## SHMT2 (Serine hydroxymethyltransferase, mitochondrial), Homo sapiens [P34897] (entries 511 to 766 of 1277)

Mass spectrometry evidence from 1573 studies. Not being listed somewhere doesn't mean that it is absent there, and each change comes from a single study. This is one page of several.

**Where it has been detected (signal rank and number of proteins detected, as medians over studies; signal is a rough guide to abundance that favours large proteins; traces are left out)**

  low-density neutrophils: #390 of 3200 (1 study)
  iPSC-derived cortical neurons: #510 of 5500 (2 studies, 380 to 650)
  kidney endothelial cells: #640 of 8500 (1 study)
  intestinal organoid monolayers (Homo sapiens with microbial community): #560 of 6300 (1 study)
  PL45 cells: #350 of 2500 (1 study)
  iPSC-derived endothelial cells: #580 of 6700 (1 study)
  granulosa cells: #450 of 4000 (4 studies, 330 to 590)
  bone marrow leukemic blasts: #330 of 2200 (1 study)
  foreskin fibroblasts: #390 of 3000 (3 studies, 360 to 860)
  KG-1a cells: #550 of 6000 (1 study)
  A549-ACE2 cells (Homo sapiens with Severe acute respiratory syndrome coronavirus 2): #540 of 5700 (3 studies, 210 to 700)
  HEK293T cells (Homo sapiens with Human immunodeficiency virus 2): #200 of 820 (1 study)
  temporal artery: #460 of 4200 (1 study)
  MCF7 and T47D cells: #620 of 7400 (1 study)
  trophoblast stem cells: #520 of 5200 (2 studies, 420 to 610)
  iPSC-derived astrocytes: #600 of 6800 (4 studies, 220 to 950)
  bone marrow: #450 of 3800 (2 studies, 400 to 500)
  NCI-H838 cells: #410 of 3100 (1 study)
  midbrain organoids: #480 of 4400 (2 studies, 360 to 610)
  OE33 cells: #490 of 4600 (2 studies, 400 to 590)
  HLE-B3 cells: #500 of 4600 (1 study)
  telencephalic organoids: #560 of 5900 (1 study)
  liver endothelial cells: #680 of 8400 (1 study)
  colon cancer cells: #580 of 6100 (1 study)
  liver sinusoidal endothelial cells: #610 of 6800 (1 study)
  cholangiocytes: #640 of 7500 (1 study)
  HaCaT cells (Homo sapiens with Human alphaherpesvirus 1): #570 of 5800 (1 study)
  umbilical vein endothelial cells: #480 of 4100 (6 studies, 160 to 570)
  HCC38 cells: #230 of 960 (1 study)
  iPSC-derived dopaminergic neurons: #700 of 8800 (1 study)
  SNU-C5 cells (Homo sapiens with Escherichia coli): #720 of 9100 (1 study)
  kidney: #390 of 2700 (10 studies, middle half 280 to 470)
  EBC-1 cells: #530 of 5000 (2 studies, 390 to 670)
  differentiated neurons: #430 of 3200 (1 study)
  A549-ACE2 cells: #570 of 5700 (3 studies, 220 to 580)
  intermediate monocytes: #480 of 4100 (1 study)
  KM12L4a cells: #570 of 5600 (1 study)
  pancreatic stellate cells: #400 of 2800 (2 studies, 120 to 680)
  ovarian clear cell carcinoma cells: #600 of 6100 (1 study)
  A549-ACE2 cells (Homo sapiens with Severe acute respiratory syndrome-related coronavirus): #580 of 5700 (1 study)
  SK-OV-3 cells: #450 of 3400 (6 studies, 150 to 850)
  HaCaT cells: #370 of 2300 (10 studies, middle half 220 to 470)
  pancreatic neuroendocrine neoplasm: #640 of 7000 (1 study)
  intervertebral disc (Homo sapiens with Mycobacterium tuberculosis): #290 of 1400 (1 study)
  Caki-1 cells: #360 of 2200 (3 studies, 190 to 700)
  CD8+ T cell clones: #420 of 2800 (1 study)
  786-O cells: #260 of 1100 (4 studies, 38 to 600)
  KGN cells: #500 of 4100 (3 studies, 310 to 900)
  H1792 cells: #420 of 2900 (1 study)
  HFF-1 cells: #540 of 4700 (4 studies, 360 to 700)
  SCC61 cells: #450 of 3300 (1 study)
  ERα-CALUX cells: #540 of 4700 (1 study)
  SUIT-2 cells: #380 of 2300 (2 studies, 290 to 470)
  bone marrow stromal cells: #420 of 2800 (2 studies, 330 to 510)
  intervertebral disc: #300 of 1400 (1 study)
  pancreatic ductal adenocarcinoma xenograft (Homo sapiens with Mus musculus): #420 of 2800 (1 study)
  gastric tumor tissue immune cells: #320 of 1600 (1 study)
  medulla oblongata: #430 of 2900 (1 study)
  prostate tumor xenograft: #310 of 1500 (1 study)
  leukemic stem/progenitor cells: #710 of 7800 (1 study)
  monocytes (Homo sapiens with Zika virus): #430 of 2800 (1 study)
  iPSC-derived cardiomyocytes: #550 of 4600 (8 studies, middle half 420 to 610)
  iPSC-derived skeletal muscle cells: #280 of 1200 (1 study)
  mesangial cells: #680 of 6800 (1 study)
  glioblastoma: #480 of 3400 (8 studies, middle half 230 to 720)
  epidermal keratinocytes: #450 of 2900 (3 studies, 180 to 750)
  MO3.13 cells: #350 of 1800 (4 studies, 170 to 610)
  blood outgrowth endothelial cells: #750 of 8300 (1 study)
  testicular peritubular cells: #420 of 2600 (2 studies, 400 to 430)
  LN-18 cells: #390 of 2300 (1 study)
  Huh7 xenograft tumor (Homo sapiens with Mus musculus): #550 of 4400 (1 study)
  ARPE-19 cells: #670 of 6600 (2 studies, 610 to 730)
  retinal pigment epithelium: #700 of 7100 (1 study)
  SNU-387 cells: #660 of 6300 (2 studies, 520 to 810)
  alveolar type 2 epithelial cells: #430 of 2600 (1 study)
  head and neck squamous cell carcinoma tumor: #800 of 9200 (1 study)
  tumor: #660 of 6200 (1 study)
  SNU-C5 cells: #750 of 8000 (1 study)
  HEK293T cells (Homo sapiens with Human immunodeficiency virus 1): #240 of 800 (1 study)
  jejunal mucosa: #680 of 6400 (1 study)
  Capan-2 cells: #420 of 2400 (3 studies, 300 to 460)
  HUVEC: #670 of 6000 (7 studies, 410 to 770)
  podocytes: #450 of 2700 (2 studies, 440 to 460)
  dental pulp stem cells: #580 of 4400 (1 study)
  iPSC-derived midbrain dopaminergic neurons: #730 of 6800 (2 studies, 610 to 840)
  breast tumor: #500 of 3200 (9 studies, middle half 420 to 760)
  low-grade serous ovarian cancer cells: #520 of 3400 (1 study)
  adipose-derived stem cells: #490 of 3100 (1 study)
  AML blasts: #680 of 5800 (2 studies, 460 to 890)
  pheochromocytoma cells: #540 of 3600 (1 study)
  hESC-derived organoids: #760 of 7200 (1 study)
  HCT-15 cells: #690 of 5900 (2 studies, 350 to 1000)
  LN-229 cells: #400 of 2000 (2 studies, 210 to 580)
  endometrium: #560 of 4000 (1 study)
  exocrine pancreas parenchyma: #450 of 2500 (1 study)
  pancreatic ductal adenocarcinoma cells: #340 of 1400 (1 study)
  ABC-1 cells: #530 of 3300 (1 study)
  double-positive cells: #700 of 5800 (1 study)
  kidney cortex: #510 of 3100 (3 studies, 500 to 630)
  tumor-associated macrophages: #630 of 4700 (2 studies, 360 to 890)
  synovial fibroblasts: #590 of 4100 (2 studies, 470 to 700)
  BeWo b30 cells: #590 of 4000 (1 study)
  monocyte-derived macrophages: #580 of 3900 (10 studies, middle half 390 to 710)
  CFPAC-1 cells: #440 of 2200 (2 studies, 410 to 460)
  dermal fibroblasts: #680 of 5300 (10 studies, middle half 470 to 880)
  jejunal enterocytes: #740 of 6200 (1 study)
  pancreatic cancer cell lines: #560 of 3500 (1 study)
  tonsil: #670 of 5000 (1 study)
  lung tumor: #660 of 4700 (5 studies, 410 to 790)
  bone marrow plasma cells: #670 of 4900 (2 studies, 400 to 950)
  MRC-5 cells (Homo sapiens with Simian adenovirus Y25 with Severe acute respiratory syndrome coronavirus 2): #740 of 5900 (1 study)
  cardiac endothelial cells: #880 of 8400 (1 study)
  OCI-AML2 cells: #700 of 5200 (2 studies, 260 to 1100)
  pelvis: #710 of 5400 (1 study)
  HFF-1 cells (Homo sapiens with Monkeypox virus): #530 of 3000 (1 study)
  iPSC-derived microglia: #670 of 4800 (4 studies, 350 to 830)
  bone marrow mesenchymal progenitor cells: #570 of 3500 (1 study)
  cardiac fibroblasts: #550 of 3200 (2 studies, 310 to 790)
  colorectal tumor: #620 of 4000 (5 studies, 370 to 830)
  peripheral blood mononuclear cells: #770 of 5900 (5 studies, 59 to 1300)
  iPSC-derived neural stem cells (Homo sapiens with Zika virus): #390 of 1500 (1 study)
  Hs 766T cells: #500 of 2400 (2 studies, 450 to 550)
  LM2 cells: #870 of 7400 (1 study)
  intracellular in epithelial cells (Pseudomonas aeruginosa with Homo sapiens): #660 of 4200 (1 study)
  SGBS preadipocytes: #520 of 2600 (1 study)
  pancreatic β-like cell spheroids: #500 of 2400 (1 study)
  SK-BR-3 cells: #760 of 5600 (3 studies, 430 to 1300)
  craniopharyngioma: #610 of 3600 (1 study)
  H1688 cells: #480 of 2200 (1 study)
  exocrine pancreas: #780 of 5800 (2 studies, 460 to 1100)
  lung adenocarcinoma cells: #770 of 5600 (3 studies, 460 to 1400)
  SUIT-2.028 cells: #430 of 1700 (1 study)
  cardiac microtissue: #600 of 3300 (1 study)
  skull bone marrow: #690 of 4300 (1 study)
  myoblasts: #540 of 2700 (2 studies, 190 to 890)
  RT-112 cells: #530 of 2600 (2 studies, 260 to 810)
  tubulointerstitium: #380 of 1300 (1 study)
  3D bone model: #610 of 3300 (1 study)
  mammary epithelial and breast cancer cell lines: #690 of 4300 (1 study)
  HEK293T cells (Homo sapiens with Severe acute respiratory syndrome coronavirus 2): #770 of 5200 (1 study)
  fibroblasts (Homo sapiens with Murine respirovirus): #910 of 7300 (1 study)
  cardiac organoids: #770 of 5200 (2 studies, 740 to 810)
  colon: #700 of 4300 (8 studies, middle half 620 to 1100)
  HCA2 fibroblasts: #480 of 2000 (1 study)
  HFE cells: #440 of 1700 (1 study)
  skeletal muscle myotubes: #630 of 3400 (2 studies, 510 to 760)
  cultured breast cell line: #900 of 6900 (1 study)
  BT40 cells: #740 of 4600 (1 study)
  embryo: #380 of 1200 (1 study)
  meibomian gland carcinoma cells: #680 of 3800 (1 study)
  maternal-fetal contact region: #380 of 1200 (1 study)
  monocytes: #600 of 2900 (4 studies, 310 to 920)
  HGEK-16 gingival keratinocytes (Homo sapiens with Aggregatibacter actinomycetemcomitans): #650 of 3300 (1 study)
  CD8+ T cells: #560 of 2400 (4 studies, 120 to 950)
  HFE145 cells: #560 of 2400 (1 study)
  SaOS-2 cells: #850 of 5400 (2 studies, 150 to 1500)
  BJ fibroblasts: #580 of 2500 (1 study)
  oral squamous cell carcinoma: #780 of 4600 (1 study)
  neurons: #880 of 5800 (1 study)
  cortical neurons: #540 of 2200 (1 study)
  brown adipocytes: #650 of 3100 (1 study)
  cortical plate: #600 of 2600 (1 study)
  honeycomb cyst airway: #700 of 3500 (1 study)
  pleura: #880 of 5500 (1 study)
  TIG-3 cells: #970 of 6700 (1 study)
  ascending colon: #570 of 2300 (1 study)
  NLF cells: #720 of 3600 (1 study)
  coronary artery smooth muscle cells: #720 of 3600 (2 studies, 690 to 760)
  OCI cells: #650 of 2900 (1 study)
  WI-38 cells: #610 of 2500 (1 study)
  iPSC-derived neural stem cells: #470 of 1500 (1 study)
  CA1 region of hippocampus: #890 of 5300 (1 study)
  articular chondrocytes: #1000 of 7200 (1 study)
  bone marrow reticulocytes: #510 of 1700 (1 study)
  NBL-S cells: #780 of 3900 (1 study)
  macrophages: #750 of 3600 (2 studies, 260 to 1200)
  parietal cortex: #760 of 3700 (1 study)
  iPSC-derived neural stem cells (Homo sapiens with Dengue virus): #480 of 1500 (1 study)
  HGEK-16 gingival keratinocytes (Homo sapiens with Aggregatibacter aphrophilus): #720 of 3300 (1 study)
  mature monocyte-derived dendritic cells (Homo sapiens with human herpesvirus 1): #770 of 3800 (1 study)
  metastatic pancreatic ductal adenocarcinoma tumor: #1100 of 7000 (1 study)
  breast: #820 of 4200 (4 studies, 510 to 1800)
  differentiated SH-SY5Y cells: #460 of 1300 (1 study)
  OE19 cells: #720 of 3200 (1 study)
  brain organoids (Homo sapiens with Oropouche virus): #920 of 5200 (1 study)
  bile duct: #880 of 4600 (1 study)
  anterior lens capsule: #970 of 5500 (1 study)
  MRC-5 cells: #780 of 3500 (3 studies, 750 to 1500)
  thyroid gland: #830 of 4000 (3 studies, 670 to 1100)
  HGEK-16 gingival keratinocytes: #730 of 3100 (1 study)
  epidermis of skin equivalent: #800 of 3700 (1 study)
  HGEK-16 gingival keratinocytes (Homo sapiens with Aggregatibacter aphrophilus with Aggregatibacter actinomycetemcomitans): #770 of 3300 (1 study)
  endometrial organoids: #430 of 1100 (1 study)
  MDA-MB-436 cells: #540 of 1600 (1 study)
  soleus muscle: #920 of 4700 (2 studies, 360 to 1500)
  brain: #940 of 4900 (4 studies, 720 to 1500)
  vertebra: #1000 of 5700 (1 study)
  pancreatic islets: #940 of 4700 (3 studies, 270 to 2100)
  thymus: #760 of 3100 (1 study)
  RERF-LC-KJ cells: #800 of 3300 (1 study)
  kidney organoids: #860 of 3800 (2 studies, 740 to 990)
  epidermis: #630 of 2100 (4 studies, 560 to 890)
  thoracic aorta: #1200 of 6800 (1 study)
  skeletal muscle organoids: #430 of 920 (1 study)
  placental villi (Homo sapiens with Zika virus): #800 of 3200 (1 study)
  left atrium: #1000 of 5300 (1 study)
  epithelium overlying fibroblastic foci: #710 of 2500 (1 study)
  SiHa cells: #540 of 1400 (1 study)
  placental villi: #810 of 3200 (1 study)
  myoblasts (Homo sapiens with Zika virus): #820 of 3300 (1 study)
  iPSC-derived neuronal cells: #1300 of 7600 (1 study)
  skull: #950 of 4200 (2 studies, 920 to 970)
  frontal lobe: #800 of 3000 (1 study)
  cartilage chondrocytes: #820 of 3100 (1 study)
  SK-MEL-239 cells: #1000 of 4700 (1 study)
  gastric tumor stroma: #590 of 1500 (1 study)
  esophagus: #800 of 2800 (6 studies, 450 to 950)
  monocyte-derived mature dendritic cells (Homo sapiens with Human alphaherpesvirus 1): #950 of 3900 (1 study)
  Purkinje cells: #890 of 3400 (1 study)
  PANC-1 and stellate cell co-culture: #720 of 2200 (1 study)
  hippocampal graft (Homo sapiens with Mus musculus): #1300 of 7600 (1 study)
  nasal epithelium ALI culture (Homo sapiens with Severe acute respiratory syndrome coronavirus 2): #1000 of 4300 (1 study)
  memory T cells: #1200 of 5500 (1 study)
  nasal mucosa: #990 of 4000 (1 study)
  small airway: #810 of 2600 (1 study)
  pancreatic tumor epithelium: #890 of 3200 (1 study)
  decidua: #690 of 1900 (1 study)
  distal colon: #630 of 1600 (1 study)
  teratoma: #930 of 3400 (1 study)
  articular cartilage: #990 of 3800 (2 studies, 340 to 1600)
  adipose tissue mast cells: #870 of 3000 (1 study)
  CD4+CCR6+ T cells: #1100 of 5000 (1 study)
  proximal colon: #630 of 1600 (1 study)
  aortic smooth muscle cells: #1200 of 5300 (1 study)
  melanoma tumor: #840 of 2700 (1 study)
  substantia nigra: #1200 of 5000 (2 studies, 1100 to 1200)
  QH cells: #980 of 3500 (1 study)
  mature monocyte-derived dendritic cells (Homo sapiens with human herpesvirus 2): #1000 of 3800 (1 study)
  skin mast cells: #900 of 2900 (1 study)
  nasal epithelium ALI culture: #1100 of 4300 (1 study)
  blood platelets: #850 of 2600 (4 studies, 820 to 1100)
  pancreatic tumor: #1200 of 5100 (4 studies, 1100 to 1200)
  brainstem: #1100 of 4000 (1 study)
  K029A cells: #1400 of 6600 (1 study)
  peripheral blood leukocytes: #1100 of 4100 (1 study)
  oral squamous cell carcinoma tissue: #710 of 1700 (1 study)
  B cells: #930 of 2900 (3 studies, 270 to 950)
  duodenum: #670 of 1500 (1 study)
  monocyte-derived mature dendritic cells (Homo sapiens with Human alphaherpesvirus 2): #1100 of 3900 (1 study)
  skin: #1000 of 3400 (9 studies, middle half 800 to 1700)
  high-grade glioma: #1000 of 3500 (2 studies, 870 to 1200)
  conventional CD4+ T cells: #970 of 3000 (1 study)
  thyroid: #810 of 2100 (2 studies, 390 to 1200)
  breast lobules: #540 of 900 (1 study)
  right atrium: #1300 of 5200 (2 studies, 940 to 1700)
  endometrial stromal cells: #640 of 1300 (1 study)